Gallus gallus RPUSD4 (PseudoU_synth_2 domain-containing protein)

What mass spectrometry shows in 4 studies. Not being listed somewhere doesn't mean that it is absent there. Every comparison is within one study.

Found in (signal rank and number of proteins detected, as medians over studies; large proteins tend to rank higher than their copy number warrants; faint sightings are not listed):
• DT40 cells: #3100 of 5100 (2 studies, 2500 to 3700)
• midbrain: #3400 of 5800 (1 study)
• chondrogenic micromass culture: #3700 of 5900 (1 study)